PAK2 Serine/threonine-protein kinase PAK 2 in Homo sapiens [Q13177] (entries 1 to 299 of 1196)

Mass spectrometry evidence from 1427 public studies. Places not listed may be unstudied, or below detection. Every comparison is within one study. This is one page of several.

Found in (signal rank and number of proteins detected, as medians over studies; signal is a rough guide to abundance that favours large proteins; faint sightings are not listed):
- cultured breast cell line — rank 140 of 6900 (1 study)
- mammary epithelial and breast cancer cell lines — rank 130 of 4300 (1 study)
- OCI-Ly1 cells — rank 220 of 7900 (1 study)
- TEX cells — rank 230 of 6800 (1 study)
- OCI-AML2 cells — rank 210 of 5200 (2 studies, 200 to 220)
- iPSC-derived dopaminergic neurons — rank 290 of 8800 (1 study)
- HSB-2 cells — rank 190 of 3300 (1 study)
- MM6 cells — rank 270 of 5900 (1 study)
- SIG-M5 cells — rank 280 of 5800 (1 study)
- NALM-6 cells — rank 330 of 8100 (1 study)
- NLF cells — rank 220 of 3600 (1 study)
- MOLT-4 cells — rank 270 of 5600 (2 studies, 260 to 290)
- KARPAS-45 cells — rank 210 of 3400 (1 study)
- Patu-T cells — rank 210 of 2800 (1 study)
- SET-2 cells — rank 310 of 5900 (1 study)
- T47D cells — rank 270 of 4300 (8 studies, middle half 240 to 340)
- Mono-Mac-6 cells — rank 320 of 6000 (1 study)
- SKM-1 cells — rank 320 of 6000 (1 study)
- HEL92.1.7 cells — rank 320 of 5800 (1 study)
- CD34+ hematopoietic stem/progenitor cells — rank 360 of 7000 (1 study)
- LOUCY cells — rank 260 of 3600 (1 study)
- monocyte-derived dendritic cells — rank 200 of 2100 (1 study)
- ME-1 cells — rank 340 of 5800 (1 study)
- HFFF2 cells — rank 370 of 6700 (1 study)
- pluripotent stem cell-derived neurons — rank 290 of 4100 (1 study)
- SK-N-SH cells (Homo sapiens with Severe acute respiratory syndrome coronavirus 2) — rank 310 of 4600 (1 study)
- JJN-3 cells — rank 420 of 8400 (1 study)
- CCRF-CEM cells — rank 280 of 3600 (1 study)
- UT-7 cells — rank 350 of 5900 (1 study)
- RS4;11 cells — rank 350 of 5800 (1 study)
- LM2 cells — rank 400 of 7400 (1 study)
- THP-1 cells (Homo sapiens with Mycobacterium marinum) — rank 260 of 3100 (1 study)
- 1321N1 cells — rank 480 of 11000 (1 study)
- MV4-11 cells — rank 370 of 6300 (6 studies, 280 to 720)
- thymus — rank 260 of 3100 (1 study)
- EBC-1 cells — rank 330 of 5000 (2 studies, 330 to 340)
- PEER cells — rank 280 of 3400 (1 study)
- P12-ICHIKAWA cells — rank 280 of 3300 (1 study)
- Merkel cell carcinoma xenograft tumor (Homo sapiens with Mus musculus) — rank 500 of 11000 (1 study)
- SKOV3-IP1 cells — rank 390 of 6300 (1 study)
- ALL-SIL cells — rank 290 of 3300 (1 study)
- HPB-ALL cells — rank 290 of 3200 (1 study)
- Jurkat cells — rank 390 of 5900 (18 studies, middle half 270 to 570)
- low-grade serous ovarian carcinoma cell lines — rank 380 of 5500 (1 study)
- HFFF2 cells (Homo sapiens with Human betaherpesvirus 5) — rank 420 of 6800 (1 study)
- MOLT-16 cells — rank 300 of 3400 (1 study)
- K029A cells — rank 420 of 6600 (1 study)
- HCCLM3 cells — rank 400 of 5800 (1 study)
- EOL-1 cells — rank 400 of 5900 (1 study)
- PL-21 cells — rank 400 of 5700 (1 study)
- spleen — rank 300 of 3200 (1 study)
- KBM-7 cells — rank 460 of 7500 (1 study)
- luminal progenitor cells — rank 410 of 5800 (1 study)
- naive pluripotent stem cells — rank 350 of 4300 (1 study)
- Panc-1 cells — rank 400 of 5600 (8 studies, middle half 330 to 610)
- ML-2 cells — rank 410 of 5800 (1 study)
- AC16 cells (Homo sapiens with Severe acute respiratory syndrome coronavirus 2) — rank 360 of 4400 (1 study)
- RD cells (Homo sapiens with Enterovirus A71) — rank 280 of 2600 (1 study)
- OECM-1 cells — rank 450 of 6700 (1 study)
- MCF7 and T47D cells — rank 470 of 7400 (1 study)
- OCI-AML5 cells — rank 430 of 5900 (1 study)
- COR-L24 cells — rank 520 of 8500 (1 study)
- cholangiocytes — rank 480 of 7500 (1 study)
- lymphoma cell lines — rank 540 of 9100 (1 study)
- dermal microvascular endothelial cells — rank 470 of 6700 (2 studies, 350 to 580)
- SW480 cells — rank 460 of 6500 (9 studies, middle half 410 to 700)
- regulatory T cells — rank 320 of 3100 (1 study)
- pancreatic cancer cell lines — rank 340 of 3500 (1 study)
- HCC1937 cells — rank 370 of 4100 (1 study)
- memory T cells — rank 440 of 5500 (1 study)
- glioblastoma tumor — rank 330 of 3100 (1 study)
- DKFZ-BT40 cells — rank 440 of 5600 (1 study)
- KG-1a cells — rank 460 of 6000 (1 study)
- UPMM2 cells — rank 320 of 3000 (1 study)
- iPSC-derived neuronal cells — rank 520 of 7600 (1 study)
- DU145 cells — rank 470 of 6200 (2 studies, 410 to 530)
- skin-derived mast cells — rank 380 of 4100 (1 study)
- Ewing sarcoma xenograft tumors (Homo sapiens with Mus musculus) — rank 450 of 5600 (1 study)
- MEL202 R625G-DEG cells — rank 540 of 7900 (1 study)
- cortical organoids — rank 420 of 4800 (5 studies, 320 to 680)
- PLB-985 cells — rank 470 of 5900 (1 study)
- HUVEC-CS cells — rank 470 of 5900 (1 study)
- SUIT-2.028 cells — rank 260 of 1700 (1 study)
- LS1034 cells — rank 550 of 7900 (1 study)
- HK-2 cells (Homo sapiens with Severe acute respiratory syndrome coronavirus 2) — rank 410 of 4300 (1 study)
- SK-N-BE(2) cells — rank 500 of 6600 (2 studies, 280 to 720)
- KG-1 cells — rank 480 of 6000 (1 study)
- H226 cells — rank 350 of 3100 (1 study)
- HL-60 cells — rank 420 of 4600 (6 studies, 380 to 710)
- LS180 cells — rank 660 of 11000 (1 study)
- BeWo b30 cells — rank 400 of 4000 (1 study)
- THP-1 macrophages (Homo sapiens with Vaccinia virus) — rank 540 of 7200 (1 study)
- cancer cell lines — rank 540 of 6900 (2 studies, 320 to 750)
- LP-1 cells — rank 580 of 8100 (1 study)
- MOLM-13 cells — rank 450 of 4800 (4 studies, 99 to 900)
- LX-2 cells — rank 560 of 7300 (2 studies, 430 to 680)
- activated CD4+ T cells — rank 380 of 3400 (1 study)
- trophectoderm stem cells — rank 360 of 3000 (1 study)
- bladder cancer cell lines — rank 460 of 4900 (1 study)
- GSC456 glioblastoma stem cells — rank 550 of 7000 (1 study)
- MAST109 cells — rank 620 of 8700 (1 study)
- mature monocyte-derived dendritic cells — rank 410 of 3800 (1 study)
- Mast97 cells — rank 620 of 8700 (1 study)
- UPMM3 cells — rank 380 of 3200 (1 study)
- NBL-S cells — rank 420 of 3900 (1 study)
- CD4+CCR6+ T cells — rank 470 of 5000 (1 study)
- RC-K8 cells — rank 600 of 7800 (1 study)
- EGI-1 cells — rank 510 of 5800 (1 study)
- monocyte-derived mature dendritic cells — rank 420 of 3900 (1 study)
- BJ fibroblasts — rank 340 of 2500 (1 study)
- osteosarcoma cells — rank 580 of 7100 (1 study)
- NB4 cells — rank 490 of 4900 (2 studies, 330 to 640)
- OSU-CLL cells — rank 200 of 840 (1 study)
- THP-1 cells — rank 470 of 4400 (18 studies, middle half 340 to 620)
- HFFF-TERT fibroblasts (Homo sapiens with human cytomegalovirus) — rank 540 of 5800 (1 study)
- SW480 and SW620 cells — rank 430 of 3700 (1 study)
- cardiac endothelial cells — rank 650 of 8400 (1 study)
- induced regulatory T cells — rank 420 of 3500 (1 study)
- A549 cells (Homo sapiens with Simian adenovirus Y25 with Severe acute respiratory syndrome coronavirus 2) — rank 570 of 6400 (1 study)
- conventional CD4+ T cells — rank 390 of 3000 (1 study)
- iPSC-derived astrocytes (Homo sapiens with JC polyomavirus) — rank 620 of 7600 (1 study)
- liver endothelial cells — rank 660 of 8400 (1 study)
- MFM223 and MDA-MB-231 cells — rank 600 of 6900 (1 study)
- colorectal cancer organoids — rank 570 of 6200 (3 studies, 460 to 580)
- Kasumi-1 cells — rank 480 of 4500 (3 studies, 270 to 520)
- JeKo-1 cells — rank 540 of 5500 (1 study)
- Ramos cells — rank 480 of 4500 (5 studies, 350 to 620)
- microglia — rank 610 of 7200 (1 study)
- PNT1A cells — rank 530 of 5300 (1 study)
- kidney tubular epithelial cells — rank 700 of 9200 (1 study)
- naive T cells — rank 530 of 5400 (1 study)
- MRC-5 cells (Homo sapiens with Simian adenovirus Y25 with Severe acute respiratory syndrome coronavirus 2) — rank 560 of 5900 (1 study)
- KCNR cells — rank 680 of 8700 (1 study)
- LNCaP AI cells — rank 600 of 6700 (1 study)
- placenta barrier model — rank 620 of 7000 (1 study)
- endothelial cells — rank 480 of 4300 (1 study)
- UM-UC-3 cells — rank 470 of 4100 (2 studies, 440 to 510)
- SW1990 cells — rank 620 of 7000 (1 study)
- MIA PaCa-2 cells — rank 530 of 5100 (13 studies, middle half 410 to 640)
- SD-1 cells — rank 560 of 5700 (1 study)
- THP-1 macrophages — rank 470 of 4000 (10 studies, middle half 340 to 580)
- blood outgrowth endothelial cells — rank 680 of 8300 (1 study)
- monocyte-derived mature dendritic cells (Homo sapiens with Human alphaherpesvirus 1) — rank 460 of 3900 (1 study)
- NIH:OVCAR-3 cells — rank 530 of 4900 (1 study)
- mature monocyte-derived dendritic cells (Homo sapiens with human herpesvirus 1) — rank 460 of 3800 (1 study)
- lentoid bodies — rank 700 of 8700 (1 study)
- MDA-MB-231-LM2 cells — rank 560 of 5600 (1 study)
- THP-1 cells (Homo sapiens with Semliki Forest virus) — rank 530 of 4900 (1 study)
- bronchial epithelial cells (Homo sapiens with Severe acute respiratory syndrome-related coronavirus) — rank 560 of 5400 (1 study)
- hematopoietic stem cells — rank 450 of 3500 (1 study)
- MD55A3 cells — rank 670 of 7700 (1 study)
- OPM-2 cells — rank 690 of 8100 (1 study)
- glioma stem cells — rank 640 of 7000 (3 studies, 550 to 710)
- OCI-AML3 cells — rank 510 of 4300 (3 studies, 370 to 810)
- peripheral blood mononuclear cells — rank 590 of 5900 (5 studies, 250 to 910)
- neural stem cell spheroids — rank 400 of 2600 (1 study)
- ACHN cells — rank 450 of 3400 (1 study)
- low-grade serous ovarian cancer cells — rank 450 of 3400 (1 study)
- brain endothelial cells — rank 710 of 8500 (1 study)
- NCI-H1650 cells — rank 450 of 3300 (1 study)
- embryoid bodies — rank 660 of 7200 (1 study)
- brain organoids (Homo sapiens with Oropouche virus) — rank 560 of 5200 (1 study)
- Caki-2 cells — rank 360 of 2100 (2 studies)
- double-positive cells — rank 590 of 5800 (1 study)
- CD3+ T cells — rank 440 of 3100 (1 study)
- induced neurons — rank 600 of 5900 (5 studies, 270 to 730)
- SUP-T1 cells — rank 410 of 2700 (2 studies, 340 to 470)
- lung endothelial cells — rank 720 of 8500 (1 study)
- SCC13 cells — rank 520 of 4400 (1 study)
- SNU-C5 cells (Homo sapiens with Escherichia coli) — rank 750 of 9100 (1 study)
- bronchial epithelial cells (Homo sapiens with Severe acute respiratory syndrome coronavirus 2) — rank 580 of 5400 (1 study)
- pleura — rank 590 of 5500 (1 study)
- GAMG cells — rank 660 of 7000 (2 studies, 470 to 850)
- MRC-5 cells — rank 540 of 4700 (2 studies, 530 to 550)
- kidney endothelial cells — rank 730 of 8500 (1 study)
- MCF7-TR cells — rank 280 of 1300 (1 study)
- PC-3 cells — rank 610 of 5800 (10 studies, middle half 470 to 800)
- RKO cells — rank 580 of 5200 (9 studies, middle half 450 to 930)
- internal thoracic artery endothelial cells — rank 440 of 3000 (1 study)
- patient-derived glioblastoma cells — rank 510 of 4100 (1 study)
- N/TERT keratinocytes — rank 550 of 4700 (1 study)
- U251 cells — rank 600 of 5400 (3 studies, 580 to 660)
- WPMY-1 cells — rank 450 of 3100 (1 study)
- iPSC-derived neurons — rank 670 of 6800 (6 studies, 520 to 1900)
- HaCaT cells (Homo sapiens with Human alphaherpesvirus 1) — rank 620 of 5800 (1 study)
- monocytes — rank 440 of 2900 (4 studies, 220 to 820)
- Caco-2 cells (Homo sapiens with Severe acute respiratory syndrome coronavirus 2) — rank 590 of 5100 (4 studies, 480 to 660)
- monocyte-derived mature dendritic cells (Homo sapiens with Human alphaherpesvirus 2) — rank 510 of 3900 (1 study)
- A-498 cells — rank 600 of 5300 (2 studies, 480 to 720)
- blood neutrophils — rank 520 of 3800 (9 studies, middle half 440 to 650)
- SW620 cells — rank 590 of 5000 (6 studies, 360 to 730)
- BT-549 cells — rank 640 of 5900 (4 studies, 530 to 1200)
- HUVEC — rank 650 of 6000 (7 studies, 480 to 1000)
- Ishikawa cells — rank 610 of 5400 (2 studies, 510 to 720)
- MCF-7 cells — rank 550 of 4200 (36 studies, middle half 400 to 790)
- AML blasts — rank 640 of 5800 (2 studies, 600 to 690)
- QBI-293 cells — rank 710 of 7000 (1 study)
- JHOC-5 cells — rank 700 of 6900 (2 studies, 500 to 910)
- PANC-1 and stellate cell co-culture — rank 400 of 2200 (1 study)
- NCI-H838 cells — rank 480 of 3100 (1 study)
- osteoblasts — rank 710 of 7100 (1 study)
- SNU-C5 cells — rank 760 of 8000 (1 study)
- SaOS-2 cells — rank 620 of 5400 (2 studies, 620 to 630)
- leukemic stem/progenitor cells — rank 760 of 7800 (1 study)
- trophoblast stem cells — rank 620 of 5200 (2 studies, 370 to 860)
- hTERT RPE-1 cells — rank 720 of 7100 (3 studies, 620 to 830)
- SeAx cells — rank 500 of 3500 (1 study)
- HPAF-II cells — rank 440 of 2700 (3 studies, 350 to 570)
- Panc 10.05 cells — rank 630 of 5500 (1 study)
- NCI-H1975 cells — rank 640 of 5500 (2 studies, 500 to 770)
- neutrophils — rank 460 of 2900 (5 studies, 280 to 890)
- SH-SY5Y cells — rank 720 of 7100 (16 studies, middle half 610 to 940)
- MDA-MB-231 cells — rank 580 of 4500 (37 studies, middle half 390 to 820)
- telencephalic organoids — rank 660 of 5900 (1 study)
- NB1 cells — rank 790 of 8300 (2 studies, 580 to 1000)
- tumor — rank 680 of 6200 (1 study)
- mature monocyte-derived dendritic cells (Homo sapiens with human herpesvirus 2) — rank 540 of 3800 (1 study)
- iPSC-derived retinal pigment epithelium — rank 760 of 7600 (1 study)
- HLE-B3 cells — rank 590 of 4600 (1 study)
- KURAMOCHI cells — rank 620 of 5100 (1 study)
- H1299 cells — rank 740 of 7300 (3 studies, 380 to 930)
- IGROV1 cells — rank 630 of 5200 (1 study)
- giant cell tumor of bone cells — rank 740 of 7000 (1 study)
- A431/CCKBR cells — rank 520 of 3500 (1 study)
- SK-MEL-239 cells — rank 600 of 4700 (1 study)
- cultured cancer cells — rank 810 of 8300 (1 study)
- KMS-34 cells — rank 600 of 4700 (1 study)
- GP2d cells — rank 700 of 6200 (1 study)
- BT40 cells — rank 610 of 4600 (1 study)
- low-density neutrophils — rank 510 of 3200 (1 study)
- U937 cells — rank 660 of 5400 (6 studies, 430 to 890)
- HCT116 cells — rank 660 of 5300 (33 studies, middle half 530 to 900)
- HFFF-TERT fibroblasts (Homo sapiens with Vaccinia virus) — rank 760 of 6900 (2 studies, 660 to 850)
- HFFF-TERT fibroblasts — rank 750 of 6900 (2 studies, 700 to 810)
- SK-N-BE(2) cells (Homo sapiens with Human alphaherpesvirus 3) — rank 680 of 5600 (1 study)
- SK-MEL-28 cells — rank 760 of 7000 (2 studies, 610 to 910)
- MM.1S cells — rank 690 of 5600 (8 studies, middle half 470 to 840)
- neurons — rank 700 of 5800 (1 study)
- HFE145 cells — rank 450 of 2400 (1 study)
- MUTZ-3 cells — rank 600 of 4200 (1 study)
- QH cells — rank 550 of 3500 (1 study)
- WM-266-4 cells — rank 460 of 2500 (1 study)
- mesenchymal stem cells — rank 730 of 6300 (3 studies, 500 to 750)
- retinal pigment epithelium — rank 780 of 7100 (1 study)
- ES-2 cells — rank 650 of 4800 (1 study)
- iPSC-derived myoblasts — rank 710 of 5700 (1 study)
- OVSAHO cells — rank 660 of 5000 (1 study)
- umbilical cord blood — rank 440 of 2200 (1 study)
- AsPC-1 cells — rank 590 of 4000 (3 studies, 460 to 610)
- SU-DIPGXIII cells — rank 480 of 2600 (1 study)
- A431 cells — rank 740 of 6200 (4 studies, 370 to 1500)
- HEL cells — rank 700 of 5500 (1 study)
- Calu-3 cells (Homo sapiens with Severe acute respiratory syndrome coronavirus 2) — rank 810 of 7400 (4 studies, 520 to 1000)
- SiHa cells (Homo sapiens with Human papillomavirus type 16) — rank 590 of 3900 (1 study)
- acute myeloid leukemia cells — rank 620 of 4300 (1 study)
- Huh1 cells — rank 730 of 5900 (2 studies, 710 to 750)
- dermal lymphatic endothelial cells — rank 650 of 4600 (1 study)
- coronary artery smooth muscle cells — rank 580 of 3600 (2 studies, 470 to 680)
- neural progenitor cells — rank 730 of 5700 (5 studies, 490 to 790)
- DKFZ-BT66 cells — rank 720 of 5700 (1 study)
- hESC-derived organoids — rank 810 of 7200 (1 study)
- ovarian clear cell carcinoma cells — rank 750 of 6100 (1 study)
- meibomian gland carcinoma cells — rank 590 of 3800 (1 study)
- AC16 cells — rank 770 of 6500 (2 studies, 500 to 1000)
- iPSC-derived microglia — rank 670 of 4800 (4 studies, 250 to 940)
- Ewing sarcoma cells — rank 820 of 7300 (1 study)
- tumor interstitial fluid — rank 460 of 2200 (1 study)
- iPSC-derived cortical neurons — rank 710 of 5500 (2 studies, 470 to 960)
- iPSC-derived neural cells — rank 880 of 8300 (1 study)
- brainstem organoids — rank 530 of 3000 (1 study)
- PL45 cells — rank 480 of 2500 (1 study)
- urothelial tumoroids — rank 600 of 3800 (1 study)
- MKN45 cells — rank 480 of 2400 (1 study)
- HAP1 cells — rank 820 of 7000 (12 studies, middle half 740 to 970)
- HaCaT cells — rank 610 of 3900 (7 studies, 320 to 1300)
- mesangial cells — rank 810 of 6800 (1 study)
- HT-1080 cells — rank 690 of 5000 (5 studies, 520 to 780)
- platelets — rank 550 of 3100 (7 studies, 370 to 1200)
- aortic endothelial cells — rank 770 of 6100 (2 studies, 720 to 820)
- gingival crevicular fluid (Homo sapiens with microbial community) — rank 490 of 2500 (1 study)
- neural stem cells — rank 900 of 8400 (2 studies, 860 to 950)
- aortic smooth muscle cells — rank 720 of 5300 (1 study)
- HPDE cells — rank 500 of 2500 (1 study)
- MNT-1 cells — rank 760 of 5800 (2 studies, 700 to 820)
- SK-N-BE(2)-C cells — rank 680 of 4700 (1 study)
- oocytes — rank 440 of 1900 (1 study)
- T-ALL cells — rank 690 of 4800 (2 studies, 440 to 940)
- Huh7 cells — rank 810 of 6500 (14 studies, middle half 560 to 1100)
- naive B cells — rank 580 of 3300 (2 studies, 460 to 690)
- bronchial epithelial cells — rank 610 of 3700 (3 studies, 540 to 1900)
- urothelial cells (Homo sapiens with BK polyomavirus) — rank 870 of 7500 (1 study)
- granulosa cells — rank 640 of 4000 (4 studies, 590 to 1200)
- urothelial cells — rank 880 of 7500 (1 study)
- B-ALL cells — rank 430 of 1800 (1 study)
- CaOV3 cells — rank 720 of 5000 (1 study)
- mobilized peripheral blood CD34+ cells — rank 930 of 8300 (1 study)
- cortical neurons — rank 470 of 2200 (1 study)
- UPMD2 cells — rank 580 of 3200 (1 study)
- HCT-15 cells — rank 790 of 5900 (2 studies, 720 to 850)